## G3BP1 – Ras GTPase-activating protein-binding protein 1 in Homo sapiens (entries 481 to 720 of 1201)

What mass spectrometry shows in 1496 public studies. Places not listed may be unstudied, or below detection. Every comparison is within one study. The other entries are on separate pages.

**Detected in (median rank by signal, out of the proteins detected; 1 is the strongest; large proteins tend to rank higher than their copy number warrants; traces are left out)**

THP-1 macrophages; no. 530 of 3200 (11 studies, middle half 490 to 650)
colorectal cancer organoids; no. 740 of 6200 (3 studies, 680 to 1000)
COR-L24 cells; no. 870 of 8500 (1 study)
CFPAC-1 cells; no. 440 of 2200 (2 studies, 330 to 560)
MKN45 cells; no. 470 of 2400 (1 study)
foreskin fibroblasts; no. 520 of 3000 (3 studies, 390 to 1500)
bone marrow mesenchymal stem cells; no. 600 of 4000 (3 studies, 390 to 780)
fibroblasts (Homo sapiens with Murine respirovirus); no. 820 of 7300 (1 study)
brain organoids (Homo sapiens with Oropouche virus); no. 690 of 5200 (1 study)
astrocytes; no. 600 of 4000 (3 studies, 460 to 940)
bone marrow mesenchymal progenitor cells; no. 570 of 3500 (1 study)
menstrual blood-derived mesenchymal stem cells; no. 340 of 1300 (1 study)
kidney organoids; no. 600 of 3800 (2 studies, 530 to 670)
colon organoids; no. 560 of 3300 (3 studies, 320 to 800)
KURAMOCHI cells; no. 690 of 5100 (1 study)
SW1463 cells; no. 900 of 8600 (1 study)
SiHa cells; no. 370 of 1400 (1 study)
N/TERT-1 keratinocytes; no. 810 of 6900 (1 study)
Huh7 cells (Homo sapiens with SARS coronavirus); no. 790 of 6500 (1 study)
astrocytes (Homo sapiens with Human immunodeficiency virus 1 with Severe acute respiratory syndrome coronavirus 2); no. 730 of 5600 (1 study)
tumor; no. 780 of 6200 (1 study)
LM2 cells; no. 850 of 7400 (1 study)
articular chondrocytes; no. 850 of 7200 (1 study)
pancreatic β-like cell spheroids; no. 480 of 2400 (1 study)
myoblasts (Homo sapiens with Zika virus); no. 580 of 3300 (1 study)
UMRC-2 cells; no. 500 of 2400 (1 study)
rectal cancer; no. 640 of 4000 (1 study)
tonsil; no. 720 of 5000 (1 study)
bone marrow leukemic blasts; no. 480 of 2200 (1 study)
iPSC-derived astrocytes; no. 850 of 6800 (4 studies, 460 to 1200)
embryoid bodies; no. 870 of 7200 (1 study)
SNU-475 cells; no. 330 of 1000 (1 study)
oral squamous cell carcinoma; no. 700 of 4600 (1 study)
colorectal tumor; no. 660 of 4000 (5 studies, 410 to 970)
UPMM3 cells; no. 590 of 3200 (1 study)
endothelial cells; no. 540 of 2700 (2 studies, 470 to 610)
PSN1 cells; no. 990 of 8900 (1 study)
BT40 cells; no. 720 of 4600 (1 study)
gingival epithelial cells; no. 350 of 1100 (1 study)
bone marrow; no. 650 of 3800 (2 studies, 640 to 660)
ARPE-19 cells; no. 850 of 6600 (2 studies, 420 to 1300)
H292 cells; no. 430 of 1700 (1 study)
OMM2.3 cells; no. 610 of 3300 (1 study)
IMR-90 cells; no. 910 of 7500 (1 study)
HepAD38 cells; no. 700 of 4400 (1 study)
aortic endothelial cells; no. 840 of 6100 (2 studies, 410 to 1300)
NCI-H292 cells; no. 480 of 2000 (1 study)
MCF7-TR cells; no. 380 of 1300 (1 study)
RT-112 cells; no. 550 of 2600 (2 studies, 460 to 630)
HEK293T cells (Homo sapiens with Human immunodeficiency virus 2); no. 310 of 820 (1 study)
stratum corneum; no. 650 of 3500 (1 study)
DAOY cells; no. 840 of 5900 (2 studies, 190 to 1500)
synovial fibroblasts; no. 700 of 4100 (2 studies, 450 to 950)
peripheral blood leukocytes; no. 700 of 4100 (1 study)
melanoma tumor; no. 570 of 2700 (1 study)
BJ fibroblasts; no. 550 of 2500 (1 study)
MRC-5 cells; no. 660 of 3500 (3 studies, 610 to 760)
melanoma; no. 950 of 7300 (3 studies, 260 to 980)
monocyte-derived macrophages; no. 730 of 4300 (9 studies, middle half 690 to 930)
HFF cells infected with parasites (Toxoplasma gondii with Homo sapiens); no. 710 of 4000 (1 study)
epidermal keratinocytes; no. 610 of 2900 (3 studies, 440 to 1100)
SF188 cells; no. 590 of 2800 (1 study)
astrocytes (Homo sapiens with Severe acute respiratory syndrome coronavirus 2); no. 840 of 5600 (1 study)
cardiac fibroblasts; no. 640 of 3200 (2 studies, 620 to 650)
teratoma; no. 660 of 3400 (1 study)
OKF6/TERT1 cells; no. 720 of 4100 (1 study)
H1792 cells; no. 610 of 2900 (1 study)
CD34+ bone marrow cells; no. 730 of 4100 (1 study)
gingival fibroblasts (Homo sapiens with Human alphaherpesvirus 1); no. 820 of 5200 (1 study)
breast tumor; no. 650 of 3200 (9 studies, middle half 570 to 840)
chorionic villus; no. 300 of 680 (1 study)
AML cells; no. 870 of 5800 (4 studies, 290 to 1000)
OSU-CLL cells; no. 330 of 840 (1 study)
mesangial cells; no. 950 of 6800 (1 study)
hematopoietic stem cells; no. 680 of 3500 (1 study)
MDA-MB-435 cells; no. 520 of 2000 (1 study)
esophageal epithelium; no. 580 of 2500 (1 study)
GSC456 glioblastoma stem cells; no. 980 of 7000 (1 study)
thymus; no. 650 of 3100 (1 study)
myospheres; no. 580 of 2500 (1 study)
placenta barrier model; no. 990 of 7000 (1 study)
naive B cells; no. 680 of 3300 (2 studies, 410 to 940)
neuroblastoma cells; no. 470 of 1600 (3 studies, 300 to 520)
metastatic pancreatic ductal adenocarcinoma tumor; no. 990 of 7000 (1 study)
glioblastoma tumor; no. 660 of 3100 (1 study)
jejunal mucosa; no. 960 of 6400 (1 study)
iPSC-derived astrocytes (Homo sapiens with JC polyomavirus); no. 1000 of 7600 (1 study)
PC-3 and PC-3M cells; no. 620 of 2600 (1 study)
SiHa cells (Homo sapiens with Human papillomavirus type 16); no. 750 of 3900 (1 study)
induced neurons; no. 920 of 5900 (5 studies, 740 to 1700)
SGBS preadipocytes; no. 620 of 2600 (1 study)
C1R cells; no. 570 of 2200 (1 study)
patient-derived glioblastoma cells; no. 780 of 4100 (1 study)
peripheral blood AML blasts; no. 910 of 5500 (1 study)
NCI-H838 cells; no. 680 of 3100 (1 study)
cervical squamous cell carcinoma cells; no. 980 of 6300 (1 study)
bone marrow mesenchymal stromal cells; no. 850 of 4800 (2 studies, 820 to 890)
colorectal adenoma; no. 890 of 5200 (2 studies, 720 to 1100)
spleen; no. 700 of 3200 (1 study)
endometrial stromal cells; no. 440 of 1300 (1 study)
RH36 cells; no. 810 of 4300 (1 study)
pancreatic stellate cells; no. 640 of 2600 (2 studies, 570 to 720)
NUGC-4 cells; no. 610 of 2300 (1 study)
imBMEP-A cells; no. 740 of 3500 (1 study)
1411H cells; no. 580 of 2100 (1 study)
iPSC-derived neural stem cells; no. 490 of 1500 (1 study)
iPSC-derived cardiomyocytes; no. 860 of 4600 (8 studies, middle half 540 to 1000)
peripheral blood leukemia cells; no. 960 of 5600 (3 studies, 720 to 980)
vertebra bone marrow; no. 940 of 5400 (1 study)
iPSC-derived neuronal cells; no. 1100 of 7600 (1 study)
Huh7 cells (Homo sapiens with Zika virus); no. 540 of 1800 (1 study)
inner foreskin; no. 310 of 580 (1 study)
T-ALL cells; no. 890 of 4800 (2 studies, 470 to 1300)
iPSC-derived neural stem cells (Homo sapiens with Dengue virus); no. 500 of 1500 (1 study)
iPSC-derived retinal pigment epithelium; no. 1100 of 7600 (1 study)
esophagus; no. 690 of 2800 (6 studies, 530 to 860)
cerebral organoids; no. 970 of 5400 (9 studies, middle half 340 to 1200)
granulosa cells; no. 840 of 4000 (4 studies, 610 to 1100)
epidermis; no. 600 of 2100 (4 studies, 440 to 720)
iPSC-derived neural cells; no. 1200 of 8300 (1 study)
colon; no. 880 of 4400 (7 studies, 340 to 2400)
CD8+ T cells; no. 650 of 2400 (4 studies, 420 to 1000)
lung tumor; no. 920 of 4700 (5 studies, 480 to 1500)
valve interstitial cells; no. 1200 of 7600 (1 study)
craniopharyngioma; no. 810 of 3600 (1 study)
cortical plate; no. 690 of 2600 (1 study)
C3A cells; no. 800 of 3400 (1 study)
U1 cells (Homo sapiens with Human immunodeficiency virus 1); no. 1100 of 6400 (1 study)
outer foreskin; no. 330 of 600 (1 study)
iPSC-derived dopaminergic neurons; no. 1300 of 8800 (1 study)
mature monocyte-derived dendritic cells; no. 840 of 3800 (1 study)
testicular peritubular cells; no. 690 of 2600 (2 studies, 650 to 740)
microglia; no. 1200 of 7200 (1 study)
UPMM2 cells; no. 760 of 3000 (1 study)
cortical organoids; no. 970 of 4800 (5 studies, 520 to 2300)
LGG275 astrocytoma cells; no. 1000 of 5300 (1 study)
skeletal muscle myotubes; no. 830 of 3400 (2 studies, 770 to 890)
myotubes; no. 720 of 2500 (3 studies, 540 to 900)
Huh7 cells (Homo sapiens with Poliovirus); no. 610 of 1800 (1 study)
amniotic fluid cells; no. 750 of 2700 (1 study)
bone marrow stromal cells; no. 770 of 2800 (2 studies, 610 to 940)
liver metastasis; no. 1200 of 7000 (1 study)
Tig120 fibroblasts; no. 860 of 3500 (1 study)
OCI cells; no. 790 of 2900 (1 study)
cytotrophoblast progenitor cells; no. 790 of 2900 (1 study)
iPSC-derived neural stem cells (Homo sapiens with Zika virus); no. 570 of 1500 (1 study)
monocyte-derived dendritic cells; no. 680 of 2100 (1 study)
pancreatic ductal adenocarcinoma xenograft (Homo sapiens with Mus musculus); no. 780 of 2800 (1 study)
mammary xenograft tumor (Homo sapiens with Mus musculus); no. 1300 of 8100 (1 study)
AML blasts; no. 1100 of 5800 (2 studies, 1000 to 1300)
intestinal epithelial cell monolayers; no. 1100 of 5500 (1 study)
mitral valve; no. 820 of 3000 (1 study)
mature monocyte-derived dendritic cells (Homo sapiens with human herpesvirus 1); no. 920 of 3800 (1 study)
primary hepatocytes; no. 1100 of 5400 (2 studies, 1000 to 1200)
SW1710 cells; no. 760 of 2500 (1 study)
epidermis of skin equivalent; no. 920 of 3700 (1 study)
motor cortex; no. 840 of 3000 (1 study)
pancreatic tumor epithelium; no. 860 of 3200 (1 study)
choroid plexus organoids; no. 1200 of 6300 (1 study)
breast; no. 1200 of 5900 (3 studies, 1100 to 3300)
cardiac organoids; no. 1100 of 5200 (2 studies, 1100 to 1200)
tumor-associated macrophages; no. 1100 of 4700 (2 studies, 560 to 1600)
stem cell-derived cardiomyocyte aggregates; no. 980 of 4000 (1 study)
HLE-B3 cells; no. 1100 of 4600 (1 study)
mammary epithelial and breast cancer cell lines; no. 1000 of 4300 (1 study)
451Lu cells; no. 990 of 4000 (1 study)
intrahepatic cholangiocarcinoma cell lines; no. 810 of 2700 (1 study)
iPSC-derived macrophages; no. 1100 of 4500 (4 studies, 710 to 1800)
naive T cells; no. 1200 of 5400 (1 study)
Huh7 cells (Homo sapiens with MERS coronavirus); no. 1300 of 6900 (1 study)
gingiva; no. 620 of 1400 (1 study)
pancreatic ductal adenocarcinoma cells; no. 620 of 1400 (1 study)
exocrine pancreas parenchyma; no. 810 of 2500 (1 study)
alveolar type 2 epithelial cells; no. 840 of 2600 (1 study)
monocyte-derived mature dendritic cells (Homo sapiens with Human alphaherpesvirus 1); no. 1000 of 3900 (1 study)
PEO1 cells; no. 1300 of 6300 (1 study)
brown adipocytes; no. 910 of 3100 (1 study)
monocyte-derived mature dendritic cells; no. 1000 of 3900 (1 study)
pelvis; no. 1200 of 5400 (1 study)
memory T cells; no. 1200 of 5500 (1 study)
vertebra; no. 1300 of 5700 (1 study)
neuroepithelial stem cells; no. 960 of 3200 (1 study)
regulatory T cells; no. 940 of 3100 (1 study)
umbilical cord blood; no. 790 of 2200 (1 study)
peripheral blood mononuclear cells; no. 1300 of 5900 (5 studies, 1000 to 2100)
differentiated SH-SY5Y cells; no. 620 of 1300 (1 study)
air-liquid interface bronchial epithelial cultures (Homo sapiens with Rhinovirus C); no. 750 of 1900 (1 study)
colon mucosa; no. 1100 of 3700 (4 studies, 1000 to 1400)
CD3+ T cells; no. 970 of 3100 (1 study)
retinal pigment epithelium; no. 1500 of 7100 (1 study)
brain; no. 1300 of 5700 (2 studies, 1000 to 1600)
WI-38 cells; no. 880 of 2500 (1 study)
pancreatic tumor; no. 1300 of 5100 (4 studies, 860 to 1400)
reticulocytes; no. 600 of 1200 (1 study)
cortical neurons; no. 820 of 2200 (1 study)
pancreatic islets; no. 1200 of 4700 (3 studies, 540 to 2300)
thyroid gland; no. 1100 of 4100 (2 studies, 1100 to 1200)
ascending colon; no. 850 of 2300 (1 study)
jejunal enterocytes; no. 1400 of 6200 (1 study)
HCC38 cells; no. 560 of 960 (1 study)
CD4+CCR6+ T cells; no. 1300 of 5000 (1 study)
monocytes; no. 970 of 2900 (4 studies, 710 to 1400)
HBLAK cells; no. 890 of 2400 (1 study)
prostate tumor xenograft; no. 700 of 1500 (1 study)
conventional CD4+ T cells; no. 1000 of 3000 (1 study)
nasal epithelium ALI culture (Homo sapiens with Severe acute respiratory syndrome coronavirus 2); no. 1200 of 4300 (1 study)
kidney tubules; no. 1300 of 5000 (1 study)
frontal lobe; no. 1000 of 3000 (1 study)
pelvis bone marrow; no. 1400 of 5500 (1 study)
testis; no. 1200 of 3900 (2 studies, 1000 to 1300)
intermediate monocytes; no. 1200 of 4100 (1 study)
subcutaneous adipose tissue; no. 1200 of 3900 (3 studies, 910 to 1800)
monocyte-derived mature dendritic cells (Homo sapiens with Human alphaherpesvirus 2); no. 1200 of 3900 (1 study)
3D intestinal model; no. 620 of 1100 (1 study)
nasal epithelium ALI culture; no. 1200 of 4300 (1 study)
CHP-212 cells; no. 830 of 1900 (1 study)
pancreas; no. 1100 of 3600 (6 studies, 760 to 1300)
skin; no. 1100 of 3400 (10 studies, middle half 1000 to 1200)
ReN-derived astrocytes; no. 930 of 2300 (1 study)
HCA2 fibroblasts; no. 850 of 2000 (1 study)
iPSC-derived cortical neurons; no. 1400 of 5500 (2 studies, 950 to 1900)
lung; no. 1100 of 3400 (9 studies, middle half 810 to 1500)
lung airway cells; no. 760 of 1500 (1 study)
bone marrow plasma cells; no. 1400 of 4900 (2 studies, 1300 to 1400)
liver; no. 1400 of 4700 (20 studies, middle half 1200 to 1700)
chronic lymphocytic leukemia cells; no. 1200 of 3800 (3 studies, 1000 to 1500)
pheochromocytoma cells; no. 1200 of 3600 (1 study)
iPSC-derived microglia; no. 1400 of 4800 (4 studies, 930 to 1600)
CD8+ T cell clones; no. 1100 of 2800 (1 study)
gingival crevicular fluid (Homo sapiens with microbial community); no. 990 of 2500 (1 study)
urinary bladder; no. 1300 of 4600 (1 study)
heart left ventricle; no. 1500 of 5500 (3 studies, 1400 to 1700)
adipocytes; no. 1200 of 3700 (2 studies, 740 to 1700)
B cells; no. 1100 of 2900 (3 studies, 140 to 2600)
skull bone marrow; no. 1300 of 4300 (1 study)
high-grade glioma; no. 1200 of 3500 (2 studies, 720 to 1700)
intracellular in epithelial cells (Pseudomonas aeruginosa with Homo sapiens); no. 1300 of 4200 (1 study)
pancreatic neuroendocrine neoplasm; no. 1700 of 7000 (1 study)
placental villi (Homo sapiens with Zika virus); no. 1200 of 3200 (1 study)
Huh7 cells (Homo sapiens with Dengue virus); no. 890 of 1800 (1 study)